## TRA2A (Transformer 2 alpha homolog), Bos taurus

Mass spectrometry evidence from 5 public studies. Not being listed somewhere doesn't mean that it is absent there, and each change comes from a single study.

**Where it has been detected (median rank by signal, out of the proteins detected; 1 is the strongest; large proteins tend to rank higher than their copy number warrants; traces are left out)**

  blastocyst [no. 1000 of 2300 (1 study)]
  cumulus cells [no. 1100 of 2100 (1 study)]
  myoblasts [no. 1700 of 4800 (1 study)]
  anterior pituitary [no. 2200 of 3800 (1 study)]

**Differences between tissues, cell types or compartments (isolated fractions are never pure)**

  Bos taurus decellularized extracellular matrix; endometrium vs oviduct: 2.2-fold higher (n=10)